**SIN4, Mediator of RNA polymerase II transcription subunit 16, Saccharomyces cerevisiae**

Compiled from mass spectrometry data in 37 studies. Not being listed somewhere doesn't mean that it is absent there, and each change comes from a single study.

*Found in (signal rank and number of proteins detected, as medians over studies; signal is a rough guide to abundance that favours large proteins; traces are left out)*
meiotic cells: #1300 of 2600 (1 study)
cultured cells: #1900 of 3800 (32 studies, middle half 1600 to 2300)

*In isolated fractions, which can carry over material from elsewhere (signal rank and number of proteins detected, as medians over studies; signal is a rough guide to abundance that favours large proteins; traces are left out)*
cultured cells, chromatin: #850 of 4300 (2 studies, 510 to 1200)

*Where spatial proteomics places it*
nucleus: yeast cells

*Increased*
Saccharomyces cerevisiae anchor-away strain cells | Hsf1 depletion with Msn2/Msn4 deletion vs control strain, at 42 °C for 30 min | 1.6× (n=3)
Saccharomyces cerevisiae BY4741 yeast cells | spe1 deletion vs wild type, both under 6 h nitrogen starvation | 1.6× (n=4)

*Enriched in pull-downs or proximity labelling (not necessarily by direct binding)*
GFP-trap pull-downs from Saccharomyces cerevisiae W303 cells | Mcm4-GFP pull-down vs untagged control, both untreated | quantified only in Mcm4-GFP, untreated (n=4)
GFP-trap pull-downs from Saccharomyces cerevisiae W303 cells | Mcm4-GFP pull-down vs untagged control, both with MMS | quantified only in Mcm4-GFP, MMS (n=3)